== vps27 deletion versus wild type in Saccharomyces cerevisiae grown with added leucine: whole-cell metabolites ==

VPS27 encodes an ESCRT-0 subunit required for sorting ubiquitinated membrane proteins, including plasma-membrane nutrient transporters, into multivesicular bodies for vacuolar degradation. Wild-type and vps27-deleted budding yeast were grown in synthetic dextrose medium with extra leucine and treated with DMSO. Polar metabolites were profiled by GC-MS after silylation.

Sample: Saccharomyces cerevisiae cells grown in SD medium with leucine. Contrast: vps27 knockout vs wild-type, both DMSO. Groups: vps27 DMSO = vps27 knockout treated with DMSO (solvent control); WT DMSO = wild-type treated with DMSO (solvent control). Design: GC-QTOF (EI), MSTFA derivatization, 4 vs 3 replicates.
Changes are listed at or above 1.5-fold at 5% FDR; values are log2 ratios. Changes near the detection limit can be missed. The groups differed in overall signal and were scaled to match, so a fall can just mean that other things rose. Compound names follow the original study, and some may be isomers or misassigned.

Of 75 compounds tested, 1 was higher and 2 lower in “vps27 DMSO” than in “WT DMSO”.

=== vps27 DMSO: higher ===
Proline: +1.1, 4/4 agree

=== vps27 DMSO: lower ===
Fumaric acid: -1.0, 4/4 agree
Malic acid: -0.8, 4/4 agree

Proline is higher and the TCA-cycle intermediates fumarate and malate are lower in the mutant. The same pattern appears in gem1 vps27 double mutants.